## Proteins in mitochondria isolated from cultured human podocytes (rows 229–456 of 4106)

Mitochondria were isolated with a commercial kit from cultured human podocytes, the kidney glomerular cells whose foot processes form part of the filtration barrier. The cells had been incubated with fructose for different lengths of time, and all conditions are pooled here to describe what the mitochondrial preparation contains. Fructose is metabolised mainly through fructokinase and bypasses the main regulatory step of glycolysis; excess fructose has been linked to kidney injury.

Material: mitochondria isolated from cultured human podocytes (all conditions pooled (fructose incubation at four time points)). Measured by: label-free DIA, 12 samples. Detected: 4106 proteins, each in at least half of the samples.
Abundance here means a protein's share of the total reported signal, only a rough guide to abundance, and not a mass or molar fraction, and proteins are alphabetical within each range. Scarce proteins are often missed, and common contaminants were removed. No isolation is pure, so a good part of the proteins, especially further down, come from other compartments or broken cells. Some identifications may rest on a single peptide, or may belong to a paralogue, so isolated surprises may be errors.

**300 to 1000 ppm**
  ABHD10 Palmitoyl-protein thioesterase ABHD10, mitochondrial [Q9NUJ1] [known location: mitochondrion]
  ACAD9 Complex I assembly factor ACAD9, mitochondrial [Q9H845] [known location: mitochondrion]
  ACADM Medium-chain specific acyl-CoA dehydrogenase, mitochondrial [P11310] [known location: mitochondrion]
  ACO2 Aconitate hydratase, mitochondrial [Q99798] [known location: mitochondrion]
  AGK Acylglycerol kinase, mitochondrial [Q53H12] [known location: mitochondrion]
  AGPS Alkyldihydroxyacetonephosphate synthase, peroxisomal [O00116] [known location: peroxisome]
  AKR7A2 Aflatoxin B1 aldehyde reductase member 2 [O43488] [known location: mitochondrion and Golgi]
  ALDH4A1 Delta-1-pyrroline-5-carboxylate dehydrogenase, mitochondrial [P30038] [known location: mitochondrion]
  ALDH7A1 Alpha-aminoadipic semialdehyde dehydrogenase [P49419] [known location: cytoplasm and cytosol]
  ANXA2P2/ANXA2 Putative annexin A2-like protein [A6NMY6] [known location: secreted and extracellular space]
  APMAP Adipocyte plasma membrane-associated protein [Q9HDC9] [known location: membrane]
  ARMCX1 Armadillo repeat-containing X-linked protein 1 [Q9P291] [known location: mitochondrion]
  ARPC3 Actin-related protein 2/3 complex subunit 3 [O15145] [known location: cytoplasm and cytoskeleton]
  ATP1B3 Sodium/potassium-transporting ATPase subunit beta-3 [P54709] [known location: apical cell membrane and basolateral cell membrane]
  ATP2A2 Sarcoplasmic/endoplasmic reticulum calcium ATPase 2 [P16615] [known location: endoplasmic reticulum and sarcoplasmic reticulum membrane]
  ATP6V0D1 V-type proton ATPase subunit d 1 [P61421] [known location: membrane and lysosome]
  ATP6V1E1/ATP6V1E2 V-type proton ATPase subunit E 1 [P36543] [known location: apical cell membrane and cytoplasmic vesicle]
  B2M Beta-2-microglobulin [P61769] [known location: secreted and cell surface]
  BANF1 Barrier-to-autointegration factor [O75531] [known location: nucleus and chromosome]
  BCAP31 B-cell receptor-associated protein 31 [P51572] [known location: endoplasmic reticulum]
  BCAT2 Branched-chain-amino-acid aminotransferase, mitochondrial [O15382] [known location: mitochondrion]
  BCL2L1 Bcl-2-like protein 1 [Q07817] [known location: mitochondrion and cytoplasmic vesicle]
  CADM1 Cell adhesion molecule 1 [Q9BY67] [known location: cell membrane and synapse]
  CALU Calumenin [O43852] [known location: endoplasmic reticulum and Golgi]
  CAVIN1 Caveolae-associated protein 1 [Q6NZI2] [known location: membrane and caveola]
  CD47 Leukocyte surface antigen CD47 [Q08722] [known location: cell membrane]
  CDK2 Cyclin-dependent kinase 2 [P24941] [known location: cytoplasm and cytoskeleton]
  CHCHD2/CHCHD2P9 Coiled-coil-helix-coiled-coil-helix domain-containing protein 2 [Q9Y6H1] [known location: nucleus and mitochondrion]
  CISD1 CDGSH iron-sulfur domain-containing protein 1 [Q9NZ45] [known location: mitochondrion]
  CKAP4 Cytoskeleton-associated protein 4 [Q07065] [known location: endoplasmic reticulum and cell membrane]
  COLGALT1 Procollagen galactosyltransferase 1 [Q8NBJ5] [known location: endoplasmic reticulum]
  COX17 Cytochrome c oxidase copper chaperone [Q14061] [known location: mitochondrion and cytoplasm]
  COX20 Cytochrome c oxidase assembly protein COX20, mitochondrial [Q5RI15] [known location: mitochondrion]
  COX7A2L Cytochrome c oxidase subunit 7A2-like, mitochondrial [O14548] [known location: mitochondrion]
  CPOX Oxygen-dependent coproporphyrinogen-III oxidase, mitochondrial [P36551] [known location: mitochondrion]
  CPT1A Carnitine O-palmitoyltransferase 1, liver isoform [P50416] [known location: mitochondrion]
  CTNNA2/CTNNA1 Catenin alpha-2 [P26232] [known location: cell membrane and cytoplasm]
  CTNND1 Catenin delta-1 [O60716] [known location: cell junction and adherens junction]
  CYB5R1 NADH-cytochrome b5 reductase 1 [Q9UHQ9] [known location: membrane]
  DARS2 Aspartate--tRNA ligase, mitochondrial [Q6PI48] [known location: mitochondrion]
  DIABLO Diablo IAP-binding mitochondrial protein [Q9NR28] [known location: mitochondrion and cytoplasm]
  DNAJA3 DnaJ homolog subfamily A member 3, mitochondrial [Q96EY1] [known location: mitochondrion and cytoplasm]
  DNAJC11 DnaJ homolog subfamily C member 11 [Q9NVH1] [known location: mitochondrion]
  ECI2 Enoyl-CoA delta isomerase 2 [O75521] [known location: mitochondrion and peroxisome]
  EPB41L2 Band 4.1-like protein 2 [O43491] [known location: cytoplasm and cytoskeleton]
  EPHB2/EPHA7 Ephrin type-B receptor 2 [P29323] [known location: cell membrane and cell projection]
  F11R Junctional adhesion molecule A [Q9Y624] [known location: cell junction and tight junction]
  FAHD1 Oxaloacetate tautomerase FAHD1, mitochondrial [Q6P587] [known location: mitochondrion and cytoplasm]
  FAM136A Protein FAM136A [Q96C01]
  FAM210A Protein FAM210A [Q96ND0] [known location: membrane and mitochondrion]
  FECH Ferrochelatase, mitochondrial [P22830] [known location: mitochondrion]
  FLOT1 Flotillin-1 [O75955] [known location: cell membrane and endosome]
  FLOT2 Flotillin-2 [Q14254] [known location: cell membrane and membrane]
  FOXRED1 FAD-dependent oxidoreductase domain-containing protein 1 [Q96CU9] [known location: mitochondrion]
  GADD45GIP1 Large ribosomal subunit protein mL64 [Q8TAE8] [known location: mitochondrion and nucleus]
  GALNT2 Polypeptide N-acetylgalactosaminyltransferase 2 [Q10471] [known location: Golgi and secreted]
  GAPDH Glyceraldehyde-3-phosphate dehydrogenase [P04406] [known location: cytoplasm and cytosol]
  GFM1 Elongation factor G, mitochondrial [Q96RP9] [known location: mitochondrion]
  GGT3P/GGT1/GGTLC2/… Putative glutathione hydrolase 3 proenzyme [A6NGU5] [known location: membrane]
  GHITM Growth hormone-inducible transmembrane protein [Q9H3K2] [known location: mitochondrion]
  GNA13 Guanine nucleotide-binding protein subunit alpha-13 [Q14344] [known location: cell membrane and melanosome]
  GNAS Guanine nucleotide-binding protein G(s) subunit alpha isoforms short [P63092] [known location: cell membrane]
  GPD2 Glycerol-3-phosphate dehydrogenase, mitochondrial [P43304] [known location: mitochondrion]
  GPRC5A Retinoic acid-induced protein 3 [Q8NFJ5] [known location: cell membrane and cytoplasmic vesicle membrane]
  GPX1 Glutathione peroxidase 1 [P07203] [known location: cytoplasm and mitochondrion]
  GRSF1 G-rich sequence factor 1 [Q12849] [known location: mitochondrion and cytoplasm]
  H2AX/H2AC21/H2AC1 Histone H2AX [P16104] [known location: nucleus and chromosome]
  H2AZ1/H2AZ2 Histone H2A.Z [P0C0S5] [known location: nucleus and chromosome]
  HIBCH 3-hydroxyisobutyryl-CoA hydrolase, mitochondrial [Q6NVY1] [known location: mitochondrion]
  HINT2 Adenosine 5'-monophosphoramidase HINT2 [Q9BX68] [known location: mitochondrion]
  HK1 Hexokinase-1 [P19367] [known location: mitochondrion and cytoplasm]
  HM13 Signal peptide peptidase [Q8TCT9] [known location: endoplasmic reticulum and membrane]
  HMGA1 High mobility group protein HMG-I/HMG-Y [P17096] [known location: nucleus and chromosome]
  HNRNPA2B1 Heterogeneous nuclear ribonucleoproteins A2/B1 [P22626] [known location: nucleus and nucleoplasm]
  HNRNPD Heterogeneous nuclear ribonucleoprotein D0 [Q14103] [known location: nucleus and cytoplasm]
  HSP90AA1/HSP90AB1/HSP90AA2P/… Heat shock protein HSP 90-alpha [P07900] [known location: nucleus and cytoplasm]
  HSPA6/HSPA7 Heat shock 70 kDa protein 6 [P17066]
  IARS2 Isoleucine--tRNA ligase, mitochondrial [Q9NSE4] [known location: mitochondrion]
  IDH3A Isocitrate dehydrogenase [NAD] subunit alpha, mitochondrial [P50213] [known location: mitochondrion]
  IGFBP7 Insulin-like growth factor-binding protein 7 [Q16270] [known location: secreted]
  IKBIP Inhibitor of nuclear factor kappa-B kinase-interacting protein [Q70UQ0] [known location: endoplasmic reticulum]
  ITGAV Integrin alpha-V [P06756] [known location: cell membrane and cell junction]
  IVD Isovaleryl-CoA dehydrogenase, mitochondrial [P26440] [known location: mitochondrion]
  LACTB Serine beta-lactamase-like protein LACTB, mitochondrial [P83111] [known location: mitochondrion]
  LETM1 Mitochondrial proton/calcium exchanger protein [O95202] [known location: mitochondrion]
  LMNB1 Lamin-B1 [P20700] [known location: nucleus]
  MAVS Mitochondrial antiviral-signaling protein [Q7Z434] [known location: mitochondrion and peroxisome]
  MCU Calcium uniporter protein, mitochondrial [Q8NE86] [known location: mitochondrion]
  MIPEP Mitochondrial intermediate peptidase [Q99797] [known location: mitochondrion]
  MKI67 Proliferation marker protein Ki-67 [P46013] [known location: chromosome and nucleus]
  MMUT Methylmalonyl-CoA mutase, mitochondrial [P22033] [known location: mitochondrion and cytoplasm]
  MRPL11 Large ribosomal subunit protein uL11m [Q9Y3B7] [known location: mitochondrion]
  MRPL15 Large ribosomal subunit protein uL15m [Q9P015] [known location: mitochondrion]
  MRPL18 Large ribosomal subunit protein uL18m [Q9H0U6] [known location: mitochondrion]
  MRPL19 Large ribosomal subunit protein bL19m [P49406] [known location: mitochondrion]
  MRPL21 Large ribosomal subunit protein bL21m [Q7Z2W9] [known location: mitochondrion]
  MRPL22 Large ribosomal subunit protein uL22m [Q9NWU5] [known location: mitochondrion]
  MRPL23 Large ribosomal subunit protein uL23m [Q16540] [known location: mitochondrion]
  MRPL24 Large ribosomal subunit protein uL24m [Q96A35] [known location: mitochondrion]
  MRPL37 Large ribosomal subunit protein mL37 [Q9BZE1] [known location: mitochondrion]
  MRPL4 Large ribosomal subunit protein uL4m [Q9BYD3] [known location: mitochondrion]
  MRPL41 Large ribosomal subunit protein mL41 [Q8IXM3] [known location: mitochondrion]
  MRPL44 Large ribosomal subunit protein mL44 [Q9H9J2] [known location: mitochondrion]
  MRPL46 Large ribosomal subunit protein mL46 [Q9H2W6] [known location: mitochondrion]
  MRPL47 Large ribosomal subunit protein uL29m [Q9HD33] [known location: mitochondrion]
  MRPL49 Large ribosomal subunit protein mL49 [Q13405] [known location: mitochondrion]
  MRPL53 Large ribosomal subunit protein mL53 [Q96EL3] [known location: mitochondrion]
  MRPL54 Large ribosomal subunit protein mL54 [Q6P161] [known location: mitochondrion]
  MRPL55 Large ribosomal subunit protein mL55 [Q7Z7F7] [known location: mitochondrion]
  MRPL57 Large ribosomal subunit protein mL63 [Q9BQC6] [known location: mitochondrion]
  MRPL58 Large ribosomal subunit protein mL62 [Q14197] [known location: mitochondrion]
  MRPS16 Small ribosomal subunit protein bS16m [Q9Y3D3] [known location: mitochondrion]
  MRPS17 Small ribosomal subunit protein uS17m [Q9Y2R5] [known location: mitochondrion]
  MRPS18A Large ribosomal subunit protein mL66 [Q9NVS2] [known location: mitochondrion]
  MRPS18B Small ribosomal subunit protein mS40 [Q9Y676] [known location: mitochondrion]
  MRPS22 Small ribosomal subunit protein mS22 [P82650] [known location: mitochondrion]
  MRPS28 Small ribosomal subunit protein bS1m [Q9Y2Q9] [known location: mitochondrion]
  MRPS31 Small ribosomal subunit protein mS31 [Q92665] [known location: mitochondrion]
  MRPS33 Small ribosomal subunit protein mS33 [Q9Y291] [known location: mitochondrion]
  MRPS35 Small ribosomal subunit protein mS35 [P82673] [known location: mitochondrion]
  MRPS6 Small ribosomal subunit protein bS6m [P82932] [known location: mitochondrion]
  MSN Moesin [P26038] [known location: cell membrane and cytoplasm]
  MTCH1 Mitochondrial carrier homolog 1 [Q9NZJ7] [known location: mitochondrion]
  MYO1B Unconventional myosin-Ib [O43795]
  MYOF Myoferlin [Q9NZM1] [known location: cell membrane and nucleus]
  NDUFA10 NADH dehydrogenase [ubiquinone] 1 alpha subcomplex subunit 10, mitochondrial [O95299] [known location: mitochondrion]
  NDUFA2 NADH dehydrogenase [ubiquinone] 1 alpha subcomplex subunit 2 [O43678] [known location: mitochondrion]
  NDUFA9 NADH dehydrogenase [ubiquinone] 1 alpha subcomplex subunit 9, mitochondrial [Q16795] [known location: mitochondrion]
  NDUFB1 NADH dehydrogenase [ubiquinone] 1 beta subcomplex subunit 1 [O75438] [known location: mitochondrion]
  NDUFB2 NADH dehydrogenase [ubiquinone] 1 beta subcomplex subunit 2, mitochondrial [O95178] [known location: mitochondrion]
  NDUFB3 NADH dehydrogenase [ubiquinone] 1 beta subcomplex subunit 3 [O43676] [known location: mitochondrion]
  NDUFB4 NADH dehydrogenase [ubiquinone] 1 beta subcomplex subunit 4 [O95168] [known location: mitochondrion]
  NDUFB5 NADH dehydrogenase [ubiquinone] 1 beta subcomplex subunit 5, mitochondrial [O43674] [known location: mitochondrion]
  NDUFB6 NADH dehydrogenase [ubiquinone] 1 beta subcomplex subunit 6 [O95139] [known location: mitochondrion]
  NDUFB9 NADH dehydrogenase [ubiquinone] 1 beta subcomplex subunit 9 [Q9Y6M9] [known location: mitochondrion]
  NDUFS1 NADH-ubiquinone oxidoreductase 75 kDa subunit, mitochondrial [P28331] [known location: mitochondrion]
  NDUFS3 NADH dehydrogenase [ubiquinone] iron-sulfur protein 3, mitochondrial [O75489] [known location: mitochondrion]
  NFU1 NFU1 iron-sulfur cluster scaffold homolog, mitochondrial [Q9UMS0] [known location: mitochondrion and cytoplasm]
  NIPSNAP1 Protein NipSnap homolog 1 [Q9BPW8] [known location: mitochondrion]
  NIPSNAP2 Protein NipSnap homolog 2 [O75323] [known location: mitochondrion]
  NME2/NME2P1 Nucleoside diphosphate kinase B [P22392] [known location: cytoplasm and cell projection]
  NONO Non-POU domain-containing octamer-binding protein [Q15233] [known location: nucleus and nucleolus]
  NPM1 Nucleophosmin [P06748] [known location: nucleus and nucleolus]
  OAT Ornithine aminotransferase, mitochondrial [P04181] [known location: mitochondrion]
  OGDH 2-oxoglutarate dehydrogenase complex component E1 [Q02218] [known location: mitochondrion and nucleus]
  OPA1 Dynamin-like GTPase OPA1, mitochondrial [O60313] [known location: mitochondrion]
  OPA3 Optic atrophy 3 protein [Q9H6K4] [known location: mitochondrion]
  OXA1L Mitochondrial inner membrane protein OXA1L [Q15070] [known location: mitochondrion]
  OXCT1/OXCT2 Succinyl-CoA:3-ketoacid coenzyme A transferase 1, mitochondrial [P55809] [known location: mitochondrion]
  P4HA2 Prolyl 4-hydroxylase subunit alpha-2 [O15460] [known location: endoplasmic reticulum]
  PAM16 Mitochondrial import inner membrane translocase subunit TIM16 [Q9Y3D7] [known location: mitochondrion]
  PCK2 Phosphoenolpyruvate carboxykinase [GTP], mitochondrial [Q16822] [known location: mitochondrion]
  PDHA1/PDHA2 Pyruvate dehydrogenase E1 component subunit alpha, somatic form, mitochondrial [P08559] [known location: mitochondrion]
  PDIA6 Protein disulfide-isomerase A6 [Q15084] [known location: endoplasmic reticulum and cell membrane]
  PDP1 [Pyruvate dehydrogenase [acetyl-transferring]]-phosphatase 1, mitochondrial [Q9P0J1] [known location: mitochondrion]
  PGRMC1 Membrane-associated progesterone receptor component 1 [O00264] [known location: microsome membrane and smooth endoplasmic reticulum membrane]
  PLEC Plectin [Q15149] [known location: cytoplasm and cytoskeleton]
  PMPCA Mitochondrial-processing peptidase subunit alpha [Q10713] [known location: mitochondrion]
  PMPCB Mitochondrial-processing peptidase subunit beta [O75439] [known location: mitochondrion]
  PNPT1 Polyribonucleotide nucleotidyltransferase 1, mitochondrial [Q8TCS8] [known location: cytoplasm and mitochondrion]
  PRDX4 Peroxiredoxin-4 [Q13162] [known location: cytoplasm and endoplasmic reticulum]
  PRKCSH Glucosidase 2 subunit beta [P14314] [known location: endoplasmic reticulum]
  PTPRM/PTPRK Receptor-type tyrosine-protein phosphatase mu [P28827] [known location: cell membrane]
  PYCR1 Pyrroline-5-carboxylate reductase 1, mitochondrial [P32322] [known location: mitochondrion]
  PYCR2 Pyrroline-5-carboxylate reductase 2 [Q96C36] [known location: cytoplasm and mitochondrion]
  RAB1A Ras-related protein Rab-1A [P62820] [known location: Golgi and endoplasmic reticulum]
  RAB2A/RAB2B Ras-related protein Rab-2A [P61019] [known location: endoplasmic reticulum and melanosome]
  RAB3D/RAB3A/RAB3B/… Ras-related protein Rab-3D [O95716] [known location: cell membrane]
  RAB5A/RAB5C/RAB5B Ras-related protein Rab-5A [P20339] [known location: cell membrane and early endosome membrane]
  RALA Ras-related protein Ral-A [P11233] [known location: cell membrane and cleavage furrow]
  RAP1B/RAP1A Ras-related protein Rap-1b [P61224] [known location: cell membrane and cytoplasm]
  RCN1 Reticulocalbin-1 [Q15293] [known location: endoplasmic reticulum]
  REEP5 Receptor expression-enhancing protein 5 [Q00765] [known location: endoplasmic reticulum and sarcoplasmic reticulum membrane]
  RHOC/RHOA/RHOB Rho-related GTP-binding protein RhoC [P08134] [known location: cell membrane and cleavage furrow]
  RHOT2 Mitochondrial Rho GTPase 2 [Q8IXI1] [known location: mitochondrion]
  RPL10A Large ribosomal subunit protein uL1 [P62906] [known location: cytoplasm]
  RPL13 Large ribosomal subunit protein eL13 [P26373] [known location: cytoplasm]
  RPL15 Large ribosomal subunit protein eL15 [P61313] [known location: cytoplasm]
  RPL18 Large ribosomal subunit protein eL18 [Q07020] [known location: cytoplasm and cytosol]
  RPL23 Large ribosomal subunit protein uL14 [P62829] [known location: cytoplasm]
  RPL23A Large ribosomal subunit protein uL23 [P62750] [known location: cytoplasm and nucleus]
  RPL26/RPL26L1 Large ribosomal subunit protein uL24 [P61254] [known location: cytoplasm]
  RPL27A Large ribosomal subunit protein uL15 [P46776] [known location: cytoplasm]
  RPL34 Large ribosomal subunit protein eL34 [P49207] [known location: cytoplasm and cytosol]
  RPL4 Large ribosomal subunit protein uL4 [P36578] [known location: cytoplasm]
  RPL7 Large ribosomal subunit protein uL30 [P18124] [known location: cytoplasm]
  RPL7A Large ribosomal subunit protein eL8 [P62424] [known location: cytoplasm]
  RPL8 Large ribosomal subunit protein uL2 [P62917] [known location: cytoplasm]
  RPLP1 Large ribosomal subunit protein P1 [P05386]
  RPN2 Dolichyl-diphosphooligosaccharide--protein glycosyltransferase subunit 2 [P04844] [known location: endoplasmic reticulum]
  RPS18 Small ribosomal subunit protein uS13 [P62269] [known location: cytoplasm]
  RPS25 Small ribosomal subunit protein eS25 [P62851] [known location: cytoplasm]
  RRAS Ras-related protein R-Ras [P10301] [known location: cell membrane]
  SCCPDH Saccharopine dehydrogenase-like oxidoreductase [Q8NBX0]
  SCP2 Sterol carrier protein 2 [P22307] [known location: peroxisome and cytoplasm]
  SEC61B Protein transport protein Sec61 subunit beta [P60468] [known location: endoplasmic reticulum]
  SH3GL1/SH3GL2 Endophilin-A2 [Q99961] [known location: cytoplasm and early endosome membrane]
  SLC16A3 Monocarboxylate transporter 4 [O15427] [known location: cell membrane and basolateral cell membrane]
  SLC25A10 Mitochondrial dicarboxylate carrier [Q9UBX3] [known location: mitochondrion]
  SLC25A11 Mitochondrial 2-oxoglutarate/malate carrier protein [Q02978] [known location: mitochondrion]
  SLC35A4 SLC35A4 upstream open reading frame protein [L0R6Q1] [known location: mitochondrion]
  SLC3A2 Amino acid transporter heavy chain SLC3A2 [P08195] [known location: apical cell membrane and cell membrane]
  SPCS2 Signal peptidase complex subunit 2 [Q15005] [known location: endoplasmic reticulum]
  SPTAN1 Spectrin alpha chain, non-erythrocytic 1 [Q13813] [known location: cytoplasm and cytoskeleton]
  SQOR Sulfide:quinone oxidoreductase, mitochondrial [Q9Y6N5] [known location: mitochondrion]
  SRSF3 Serine/arginine-rich splicing factor 3 [P84103] [known location: nucleus and cytoplasm]
  SSR4 Translocon-associated protein subunit delta [P51571] [known location: endoplasmic reticulum]
  STOM Stomatin [P27105] [known location: cell membrane and cytoplasm]
  SUCLA2 Succinate--CoA ligase [ADP-forming] subunit beta, mitochondrial [Q9P2R7] [known location: mitochondrion]
  SUCLG1 Succinate--CoA ligase [ADP/GDP-forming] subunit alpha, mitochondrial [P53597] [known location: mitochondrion]
  SURF4 Surfeit locus protein 4 [O15260] [known location: endoplasmic reticulum and Golgi]
  SYNJ2BP Synaptojanin-2-binding protein [P57105] [known location: mitochondrion]
  TAPBP Tapasin [O15533] [known location: endoplasmic reticulum]
  TBRG4 FAST kinase domain-containing protein 4 [Q969Z0] [known location: mitochondrion]
  TFRC Transferrin receptor protein 1 [P02786] [known location: cell membrane and melanosome]
  TIMM44 Mitochondrial import inner membrane translocase subunit TIM44 [O43615] [known location: mitochondrion]
  TIMM9 Mitochondrial import inner membrane translocase subunit Tim9 [Q9Y5J7] [known location: mitochondrion]
  TMED9 Transmembrane emp24 domain-containing protein 9 [Q9BVK6] [known location: endoplasmic reticulum and Golgi]
  TMEM65 Transmembrane protein 65 [Q6PI78] [known location: cell membrane and mitochondrion]
  TMX1 Thioredoxin-related transmembrane protein 1 [Q9H3N1] [known location: endoplasmic reticulum and mitochondrion]
  TOMM40 Mitochondrial import receptor subunit TOM40 homolog [O96008] [known location: mitochondrion]
  TSFM Elongation factor Ts, mitochondrial [P43897] [known location: mitochondrion]
  TXNDC5 Thioredoxin domain-containing protein 5 [Q8NBS9] [known location: endoplasmic reticulum]
  UQCR10 Cytochrome b-c1 complex subunit 9 [Q9UDW1] [known location: mitochondrion]
  VAMP1/VAMP2/VAMP3 Vesicle-associated membrane protein 1 [P23763] [known location: cytoplasmic vesicle and secretory vesicle]
  VAPB Vesicle-associated membrane protein-associated protein B/C [O95292] [known location: endoplasmic reticulum]
  VAT1 Synaptic vesicle membrane protein VAT-1 homolog [Q99536] [known location: cytoplasm and mitochondrion]
  YME1L1 ATP-dependent zinc metalloprotease YME1L1 [Q96TA2] [known location: mitochondrion]